RHTO_07881 (Uncharacterized protein), Rhodotorula toruloides [M7WYS5]

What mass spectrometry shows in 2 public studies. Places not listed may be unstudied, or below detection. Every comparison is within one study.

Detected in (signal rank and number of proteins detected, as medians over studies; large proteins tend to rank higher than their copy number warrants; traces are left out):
cultured cells	no. 880 of 2000 (1 study)

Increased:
Rhodotorula toruloides cells grown on xylose in batch bioreactors; 120 h stationary phase vs 48 h exponential phase: 8.2-fold (n=3)
Rhodotorula toruloides cells grown on xylose in batch bioreactors; 168 h late stationary phase vs 48 h exponential phase: 8.7-fold (n=3)

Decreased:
Rhodotorula toruloides cells grown on xylose in batch bioreactors; adapted strain with 20 mmol/L H2O2 (171 h) vs parental strain without H2O2 (168 h), both in late stationary phase: 2.7-fold (n=3)